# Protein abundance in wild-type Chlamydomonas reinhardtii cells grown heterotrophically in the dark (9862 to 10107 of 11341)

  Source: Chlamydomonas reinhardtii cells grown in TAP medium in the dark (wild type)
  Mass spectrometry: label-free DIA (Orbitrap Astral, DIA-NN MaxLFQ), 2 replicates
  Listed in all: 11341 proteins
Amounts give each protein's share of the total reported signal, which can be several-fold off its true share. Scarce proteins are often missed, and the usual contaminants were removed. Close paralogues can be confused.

| Gene name | Protein | Abundance (ppm) | Detected in |
| --- | --- | --- | --- |
| CHLRE_10g456800v5 | Polycomb protein VEFS-Box domain-containing protein | 0.42 | 2/2 |
| CHLRE_16g689250v5 | U-box domain-containing protein | 0.42 | 2/2 |
| CHLRE_16g670900v5 | Uncharacterized protein | 0.42 | 2/2 |
| CHLRE_06g273200v5 | Major facilitator superfamily (MFS) profile domain-containing protein | 0.42 | 2/2 |
| CHLRE_16g683600v5 | Uncharacterized protein | 0.42 | 2/2 |
| CHLRE_03g177650v5 | Uncharacterized protein | 0.42 | 2/2 |
| CHLRE_12g560100v5 | MaoC-like domain-containing protein | 0.42 | 2/2 |
| CHLRE_06g253250v5 | MADS-box domain-containing protein | 0.42 | 2/2 |
| CHLRE_12g500900v5 | SAP domain-containing protein | 0.42 | 2/2 |
| CHLRE_04g217909v5 | Uncharacterized protein | 0.42 | 2/2 |
| CHLRE_02g083350v5 | Nuclease associated modular domain-containing protein | 0.42 | 2/2 |
| CHLRE_06g284100v5 | Rh protein | 0.42 | 2/2 |
| CHLRE_02g083750v5 | HTH myb-type domain-containing protein | 0.42 | 1/2 |
| CHLRE_17g719550v5 | SAGA-associated factor 11 | 0.42 | 2/2 |
| CHLRE_12g544650v5 | Methyltransferase type 11 domain-containing protein | 0.42 | 2/2 |
| CHLRE_03g184651v5 | RecA family profile 1 domain-containing protein | 0.42 | 2/2 |
| CHLRE_03g208497v5 | Uncharacterized protein | 0.41 | 2/2 |
| CHLRE_17g722300v5 | Uncharacterized protein | 0.41 | 2/2 |
| CHLRE_02g089800v5 | Uncharacterized protein | 0.41 | 2/2 |
| CHLRE_17g715150v5 | Uncharacterized protein | 0.41 | 2/2 |
| CHLRE_12g497800v5 | Uncharacterized protein | 0.41 | 2/2 |
| CHLRE_13g591600v5 | Guanylate cyclase domain-containing protein | 0.41 | 1/2 |
| CHLRE_07g335100v5 | Cupin type-2 domain-containing protein | 0.41 | 1/2 |
| CHLRE_02g142066v5 | Uncharacterized protein | 0.41 | 2/2 |
| CHLRE_12g514100v5 | Protein kinase domain-containing protein | 0.41 | 2/2 |
| CHLRE_10g429300v5 | F-box domain-containing protein | 0.41 | 2/2 |
| CHLRE_13g572600v5 | Post-SET domain-containing protein | 0.41 | 2/2 |
| CHLRE_05g242650v5 | Uncharacterized protein | 0.41 | 2/2 |
| CHLRE_03g190700v5 | Uncharacterized protein | 0.41 | 2/2 |
| CHLRE_04g227000v5 | Uncharacterized protein | 0.41 | 2/2 |
| CHLRE_12g540650v5 | ABC transporter domain-containing protein | 0.41 | 2/2 |
| CHLRE_16g659000v5 | Autophagy-related protein 13 N-terminal domain-containing protein | 0.41 | 2/2 |
| CHLRE_12g542150v5 | DUF4281 domain-containing protein | 0.4 | 2/2 |
| CHLRE_14g633250v5 | Uncharacterized protein | 0.4 | 2/2 |
| CHLRE_04g212400v5 | RanBP2-type domain-containing protein | 0.4 | 2/2 |
| CHLRE_14g630763v5 | phytol kinase | 0.4 | 2/2 |
| CHLRE_02g077451v5 | AB hydrolase-1 domain-containing protein | 0.4 | 2/2 |
| CHLRE_03g200850v5 | Uncharacterized protein | 0.4 | 1/2 |
| CHLRE_07g326750v5 | Uncharacterized protein | 0.4 | 2/2 |
| CHLRE_13g604450v5 | Uncharacterized protein | 0.4 | 2/2 |
| CHLRE_03g167200v5 | ADP-ribosyl cyclase/cyclic ADP-ribose hydrolase | 0.4 | 2/2 |
| CHLRE_06g254450v5 | F-box domain-containing protein | 0.4 | 2/2 |
| CHLRE_13g571251v5 | Sm domain-containing protein | 0.4 | 2/2 |
| CHLRE_07g324800v5 | NAD-dependent epimerase/dehydratase domain-containing protein | 0.4 | 2/2 |
| CHLRE_17g719050v5 | Uncharacterized protein | 0.4 | 2/2 |
| CHLRE_17g714200v5 | Potassium transporter | 0.4 | 2/2 |
| CHLRE_16g674550v5 | Cyclic nucleotide-binding domain-containing protein | 0.4 | 2/2 |
| CHLRE_09g394400v5 | Protein kinase domain-containing protein | 0.4 | 2/2 |
| CHLRE_06g278137v5 | Uncharacterized protein | 0.4 | 2/2 |
| CHLRE_17g747647v5 | Uncharacterized protein | 0.39 | 2/2 |
| CHLRE_03g203350v5 | Uncharacterized protein | 0.39 | 2/2 |
| CHLRE_14g611484v5 | Phosphotyrosine protein phosphatase I domain-containing protein | 0.39 | 2/2 |
| CHLRE_07g348650v5 | Guanylate cyclase domain-containing protein | 0.39 | 2/2 |
| CHLRE_17g739100v5 | RING-type E3 ubiquitin transferase | 0.39 | 2/2 |
| CHLRE_03g206250v5 | Uncharacterized protein | 0.39 | 2/2 |
| CHLRE_10g419650v5 | Uncharacterized protein | 0.39 | 2/2 |
| CHLRE_06g287700v5 | Protein kinase domain-containing protein | 0.39 | 2/2 |
| CHLRE_03g181700v5 | Protein kinase domain-containing protein | 0.39 | 2/2 |
| CHLRE_03g157100v5 | Uncharacterized protein | 0.39 | 2/2 |
| CHLRE_02g080550v5 | PDEase domain-containing protein | 0.39 | 2/2 |
| CHLRE_12g528100v5 | Cytosolic carboxypeptidase-like protein 5 | 0.39 | 2/2 |
| CHLRE_06g285100v5 | Uncharacterized protein | 0.39 | 2/2 |
| CHLRE_14g617151v5 | Uncharacterized protein | 0.39 | 2/2 |
| CHLRE_10g433350v5 | SBP-type domain-containing protein | 0.39 | 2/2 |
| CHLRE_02g106950v5 | Glycosyltransferase 2-like domain-containing protein | 0.39 | 2/2 |
| CHLRE_16g683147v5 | Uncharacterized protein | 0.39 | 2/2 |
| CHLRE_09g388600v5 | Zinc finger PHD-type domain-containing protein | 0.39 | 2/2 |
| CHLRE_03g197700v5 | Histone-lysine N-methyltransferase | 0.39 | 2/2 |
| CHLRE_11g467557v5 | Glucosamine inositolphosphorylceramide transferase 1 N-terminal domain-containing protein | 0.39 | 2/2 |
| CHLRE_13g569275v5 | Uncharacterized protein | 0.38 | 2/2 |
| Cre03.g800353_4532.1.p |  | 0.38 | 2/2 |
| CHLRE_15g639550v5 | Uncharacterized protein | 0.38 | 2/2 |
| CHLRE_07g341150v5 | Uncharacterized protein | 0.38 | 2/2 |
| CHLRE_08g374000v5 | Uncharacterized protein | 0.38 | 2/2 |
| CHLRE_09g413150v5 | Uncharacterized protein | 0.38 | 2/2 |
| CHLRE_06g278109v5 | Fatty acid desaturase domain-containing protein | 0.38 | 2/2 |
| CHLRE_09g412650v5 | phytol kinase | 0.38 | 2/2 |
| CHLRE_16g686300v5 | Uncharacterized protein | 0.38 | 2/2 |
| CHLRE_16g667729v5 | Uncharacterized protein | 0.38 | 2/2 |
| CHLRE_10g447050v5 | Uncharacterized protein | 0.38 | 1/2 |
| CHLRE_26g756547v5 | Uncharacterized protein | 0.38 | 2/2 |
| CHLRE_07g339550v5 | Uncharacterized protein | 0.38 | 2/2 |
| CHLRE_10g434950v5 | Uncharacterized protein | 0.38 | 2/2 |
| CHLRE_06g282250v5 | N-acetyltransferase domain-containing protein | 0.38 | 2/2 |
| Cre17.g802076_4532.1.p |  | 0.38 | 2/2 |
| CHLRE_04g228600v5 | TF-B3 domain-containing protein | 0.38 | 2/2 |
| CHLRE_03g172900v5 | DUF3172 domain-containing protein | 0.38 | 2/2 |
| CHLRE_01g013769v5 | Profilin | 0.38 | 2/2 |
| CHLRE_09g389050v5 | Pherophorin domain-containing protein | 0.38 | 1/2 |
| CHLRE_09g392900v5 | EF-hand domain-containing protein | 0.38 | 2/2 |
| CHLRE_13g602750v5 | AP2/ERF domain-containing protein | 0.38 | 2/2 |
| Cre16.g801899_4532.1.p |  | 0.38 | 2/2 |
| CHLRE_07g336700v5 | Uncharacterized protein | 0.38 | 2/2 |
| CHLRE_02g111350v5 | Uncharacterized protein | 0.37 | 2/2 |
| CHLRE_02g102600v5 | RING-CH-type domain-containing protein | 0.37 | 2/2 |
| CHLRE_06g270300v5 | Rubisco LSMT substrate-binding domain-containing protein | 0.37 | 2/2 |
| CHLRE_09g390500v5 | Uncharacterized protein | 0.37 | 2/2 |
| CHLRE_02g078912v5 | Uncharacterized protein | 0.37 | 2/2 |
| CHLRE_01g030700v5 | Protein kinase domain-containing protein | 0.37 | 2/2 |
| CHLRE_11g482952v5 | Pherophorin domain-containing protein | 0.37 | 2/2 |
| CHLRE_05g247650v5 | Uncharacterized protein | 0.37 | 2/2 |
| CHLRE_14g625901v5 | CRM domain-containing protein | 0.37 | 2/2 |
| CHLRE_02g146900v5 | Uncharacterized protein | 0.37 | 2/2 |
| CHLRE_16g669350v5 | RING-type domain-containing protein | 0.37 | 2/2 |
| Cre12.g801488_4532.1.p |  | 0.37 | 2/2 |
| CHLRE_11g467665v5 | PA14 domain-containing protein | 0.37 | 2/2 |
| Cre13.g801504_4532.1.p |  | 0.37 | 2/2 |
| CHLRE_14g609100v5 | Uncharacterized protein | 0.37 | 2/2 |
| CHLRE_06g271600v5 | Uncharacterized protein | 0.37 | 2/2 |
| CHLRE_14g619000v5 | Uncharacterized protein | 0.37 | 2/2 |
| CHLRE_02g091000v5 | Uncharacterized protein | 0.37 | 2/2 |
| CHLRE_12g503850v5 | ADP-ribosylation factor | 0.36 | 2/2 |
| CHLRE_01g050800v5 | Uncharacterized protein | 0.36 | 2/2 |
| CHLRE_03g200500v5 | Uncharacterized protein | 0.36 | 2/2 |
| CHLRE_08g365550v5 | DOT1 domain-containing protein | 0.36 | 2/2 |
| CHLRE_01g001501v5 | Uncharacterized protein | 0.36 | 2/2 |
| CHLRE_03g144264v5 | Protein kinase domain-containing protein | 0.36 | 2/2 |
| CHLRE_03g197150v5 | Uncharacterized protein | 0.36 | 2/2 |
| CHLRE_12g551127v5 | Uncharacterized protein | 0.36 | 2/2 |
| CHLRE_07g313000v5 | Uncharacterized protein | 0.36 | 1/2 |
| CHLRE_17g736000v5 | Uncharacterized protein | 0.36 | 2/2 |
| CHLRE_13g577700v5 | F-box domain-containing protein | 0.36 | 2/2 |
| CHLRE_01g008700v5 | Uncharacterized protein | 0.36 | 2/2 |
| Cre02.g800173_4532.1.p |  | 0.36 | 2/2 |
| CHLRE_17g743797v5 | Flavin-containing monooxygenase | 0.36 | 2/2 |
| CHLRE_10g453050v5 | Cyclin N-terminal domain-containing protein | 0.36 | 2/2 |
| CHLRE_13g562100v5 | Uncharacterized protein | 0.36 | 2/2 |
| CHLRE_13g579400v5 | CSC1/OSCA1-like 7TM region domain-containing protein | 0.36 | 2/2 |
| CHLRE_12g548577v5 | Uncharacterized protein | 0.36 | 2/2 |
| CHLRE_03g164200v5 | Uncharacterized protein | 0.36 | 2/2 |
| CHLRE_03g153000v5 | Uncharacterized protein | 0.36 | 2/2 |
| CHLRE_16g667800v5 | Uncharacterized protein | 0.36 | 2/2 |
| CHLRE_13g580250v5 | Inner centromere protein ARK-binding domain-containing protein | 0.36 | 2/2 |
| CHLRE_16g693450v5 | WSC domain-containing protein | 0.36 | 2/2 |
| CHLRE_09g395473v5 | Uncharacterized protein | 0.36 | 2/2 |
| CHLRE_16g650950v5 | inosine/xanthosine triphosphatase | 0.36 | 2/2 |
| CHLRE_10g443500v5 | Coenzyme Q-binding protein COQ10 START domain-containing protein | 0.36 | 2/2 |
| CHLRE_13g605900v5 | Uncharacterized protein | 0.35 | 2/2 |
| CHLRE_06g297650v5 | UBC core domain-containing protein | 0.35 | 2/2 |
| CHLRE_07g334450v5 | EF-hand domain-containing protein | 0.35 | 2/2 |
| CHLRE_17g712900v5 | Uncharacterized protein | 0.35 | 2/2 |
| CHLRE_06g298150v5 | Uncharacterized protein | 0.35 | 2/2 |
| CHLRE_07g322900v5 | sn-1-specific diacylglycerol lipase | 0.35 | 2/2 |
| CHLRE_05g241638v5 | 3'-5' exonuclease domain-containing protein | 0.35 | 2/2 |
| CHLRE_02g143367v5 | Uncharacterized protein | 0.35 | 2/2 |
| Cre06.g800737_4532.1.p |  | 0.35 | 2/2 |
| CHLRE_10g465400v5 | NELF-A N-terminal domain-containing protein | 0.35 | 2/2 |
| CHLRE_06g275550v5 | RWP-RK domain-containing protein | 0.35 | 2/2 |
| CHLRE_06g289700v5 | Trafficking protein particle complex subunit | 0.35 | 2/2 |
| CHLRE_15g639504v5 | RING-type domain-containing protein | 0.35 | 2/2 |
| CHLRE_13g578074v5 | F-box domain-containing protein | 0.35 | 2/2 |
| CHLRE_12g552402v5 | Uncharacterized protein | 0.35 | 2/2 |
| CHLRE_01g018500v5 | holo-[acyl-carrier-protein] synthase | 0.34 | 2/2 |
| CHLRE_18g748297v5 | Uncharacterized protein | 0.34 | 1/2 |
| CHLRE_07g325717v5 | Uncharacterized protein | 0.34 | 2/2 |
| CHLRE_03g179450v5 | SRCR domain-containing protein | 0.34 | 2/2 |
| CHLRE_07g355100v5 | ZIP family transporter | 0.34 | 2/2 |
| CHLRE_02g143900v5 | GDSL esterase/lipase | 0.34 | 2/2 |
| CHLRE_07g316500v5 | Uncharacterized protein | 0.34 | 2/2 |
| CHLRE_02g099550v5 | Protein kinase domain-containing protein | 0.34 | 2/2 |
| CHLRE_07g342450v5 | Uncharacterized protein | 0.34 | 2/2 |
| CHLRE_01g004200v5 | Uncharacterized protein | 0.34 | 2/2 |
| CHLRE_06g289000v5 | Uncharacterized protein | 0.34 | 2/2 |
| CHLRE_17g720150v5 | Peptidase M11 gametolysin domain-containing protein | 0.34 | 2/2 |
| CHLRE_02g093550v5 | Guanylate cyclase domain-containing protein | 0.34 | 2/2 |
| CHLRE_03g180050v5 | Uncharacterized protein | 0.34 | 2/2 |
| CHLRE_17g715700v5 | Uncharacterized protein | 0.34 | 2/2 |
| CHLRE_04g225250v5 | Uncharacterized protein | 0.34 | 2/2 |
| CHLRE_17g716026v5 | Uncharacterized protein | 0.34 | 2/2 |
| CHLRE_06g308400v5 | phosphatidylinositol-3,4,5-trisphosphate 3-phosphatase | 0.34 | 2/2 |
| CHLRE_13g570250v5 | non-specific serine/threonine protein kinase | 0.34 | 2/2 |
| CHLRE_12g541050v5 | Uncharacterized protein | 0.34 | 1/2 |
| CHLRE_02g119850v5 | PDEase domain-containing protein | 0.34 | 2/2 |
| CHLRE_12g560700v5 | J domain-containing protein | 0.34 | 2/2 |
| CHLRE_12g533300v5 | RRM domain-containing protein | 0.33 | 2/2 |
| CHLRE_13g578050v5 | Survival protein SurE-like phosphatase/nucleotidase domain-containing protein | 0.33 | 2/2 |
| Cre01.g800128_4532.1.p |  | 0.33 | 1/2 |
| CHLRE_12g500250v5 | Uncharacterized protein | 0.33 | 2/2 |
| CHLRE_01g023500v5 | Uncharacterized protein | 0.33 | 2/2 |
| CHLRE_12g498400v5 | Uncharacterized protein | 0.33 | 2/2 |
| CHLRE_16g680500v5 | EF-hand domain-containing protein | 0.33 | 2/2 |
| CHLRE_10g436200v5 | Uncharacterized protein | 0.33 | 2/2 |
| CHLRE_01g031850v5 | Tryptophan synthase beta chain-like PALP domain-containing protein | 0.33 | 2/2 |
| CHLRE_17g735750v5 | EF-hand domain-containing protein | 0.33 | 2/2 |
| CHLRE_16g687400v5 | Protein kinase domain-containing protein | 0.33 | 2/2 |
| CHLRE_07g316725v5 | NYN domain-containing protein | 0.33 | 2/2 |
| CHLRE_13g574000v5 | Chloride channel protein | 0.33 | 2/2 |
| CHLRE_09g387208v5 | Uncharacterized protein | 0.33 | 2/2 |
| CHLRE_10g423600v5 | Uncharacterized protein | 0.33 | 2/2 |
| CHLRE_01g024500v5 | Rotatin N-terminal domain-containing protein | 0.33 | 2/2 |
| CHLRE_10g445100v5 | Uncharacterized protein | 0.33 | 2/2 |
| CHLRE_09g413950v5 | EF-hand domain-containing protein | 0.33 | 2/2 |
| CHLRE_12g532600v5 | Rab-GAP TBC domain-containing protein | 0.33 | 2/2 |
| CHLRE_01g029400v5 | Ion transport domain-containing protein | 0.33 | 2/2 |
| CHLRE_01g025808v5 | RAP domain-containing protein | 0.33 | 2/2 |
| CHLRE_10g447500v5 | Kinesin-like protein | 0.33 | 2/2 |
| CHLRE_01g019950v5 | J domain-containing protein | 0.33 | 2/2 |
| CHLRE_10g452950v5 | TRP-like ion channel | 0.33 | 2/2 |
| CHLRE_10g448800v5 | Impact N-terminal domain-containing protein | 0.32 | 2/2 |
| Cre10.g801203_4532.1.p |  | 0.32 | 2/2 |
| CHLRE_07g325350v5 | Kinesin motor domain-containing protein | 0.32 | 2/2 |
| CHLRE_01g034750v5 | O-fucosyltransferase family protein | 0.32 | 2/2 |
| CHLRE_03g148850v5 | Protein kinase domain-containing protein | 0.32 | 2/2 |
| CHLRE_09g402601v5 | Uncharacterized protein | 0.32 | 2/2 |
| CHLRE_16g688700v5 | Fungal lipase-type domain-containing protein | 0.32 | 2/2 |
| CHLRE_17g736050v5 | Uncharacterized protein | 0.32 | 2/2 |
| CHLRE_09g389850v5 | Uncharacterized protein | 0.32 | 2/2 |
| CHLRE_17g699050v5 | Uncharacterized protein | 0.32 | 2/2 |
| CHLRE_10g418750v5 | Uncharacterized protein | 0.32 | 2/2 |
| CHLRE_14g626300v5 | Uncharacterized protein | 0.32 | 2/2 |
| CHLRE_02g092750v5 | Cap-specific mRNA (nucleoside-2'-O-)-methyltransferase 2 | 0.32 | 2/2 |
| CHLRE_11g467609v5 | HECT-type E3 ubiquitin transferase | 0.32 | 2/2 |
| CHLRE_07g316650v5 | Protein kinase domain-containing protein | 0.32 | 2/2 |
| CHLRE_02g114000v5 | Uncharacterized protein | 0.32 | 2/2 |
| CHLRE_17g746897v5 | Uncharacterized protein | 0.32 | 2/2 |
| CHLRE_10g433450v5 | Uncharacterized protein | 0.32 | 2/2 |
| CHLRE_12g525100v5 | Rad50/SbcC-type AAA domain-containing protein | 0.32 | 2/2 |
| CHLRE_01g013650v5 | WHIM1 domain-containing protein | 0.32 | 2/2 |
| CHLRE_03g174800v5 | Uncharacterized protein | 0.31 | 2/2 |
| CHLRE_09g402478v5 | Protein kinase domain-containing protein | 0.31 | 2/2 |
| CHLRE_07g318400v5 | Uncharacterized protein | 0.31 | 1/2 |
| CHLRE_03g199050v5 | cGMP-dependent protein kinase | 0.31 | 1/2 |
| CHLRE_06g262500v5 | phytol kinase | 0.31 | 2/2 |
| CHLRE_03g184600v5 | Uncharacterized protein | 0.31 | 2/2 |
| CHLRE_04g213950v5 | SRCR domain-containing protein | 0.31 | 2/2 |
| CHLRE_09g403750v5 | Haloacid dehalogenase-like hydrolase | 0.31 | 2/2 |
| CHLRE_16g672000v5 | Uncharacterized protein | 0.31 | 2/2 |
| CHLRE_06g258583v5 | Uncharacterized protein | 0.31 | 2/2 |
| CHLRE_16g685800v5 | HotDog ACOT-type domain-containing protein | 0.31 | 2/2 |
| CHLRE_16g682950v5 | Uncharacterized protein | 0.31 | 2/2 |
| CHLRE_05g243900v5 | Uncharacterized protein | 0.31 | 2/2 |
| CHLRE_03g158850v5 | F5/8 type C domain-containing protein | 0.31 | 1/2 |
| CHLRE_10g465000v5 | Protein kinase domain-containing protein | 0.31 | 2/2 |
| CHLRE_08g366550v5 | Uncharacterized protein | 0.31 | 2/2 |
| CHLRE_03g198200v5 | 1,3-beta-glucan synthase | 0.31 | 2/2 |
| CHLRE_03g148900v5 | Flavin-containing monooxygenase | 0.31 | 2/2 |
| CHLRE_06g277650v5 | Uncharacterized protein | 0.3 | 2/2 |
| CHLRE_02g089500v5 | Hydroxyproline-rich glycoprotein | 0.3 | 2/2 |
| CHLRE_14g608452v5 | ubiquitinyl hydrolase 1 | 0.3 | 2/2 |
| CHLRE_13g589300v5 | Condensin complex subunit 2 | 0.3 | 2/2 |
| CHLRE_01g037900v5 | Helicase C-terminal domain-containing protein | 0.3 | 2/2 |
| CHLRE_06g286450v5 | DUF2415 domain-containing protein | 0.3 | 2/2 |
| Cre07.g800817_4532.1.p |  | 0.3 | 1/2 |
| CHLRE_06g295950v5 | Uncharacterized protein | 0.3 | 2/2 |
| CHLRE_09g388372v5 | Uncharacterized protein | 0.3 | 2/2 |
| CHLRE_16g686350v5 | WHEP-TRS domain-containing protein | 0.3 | 2/2 |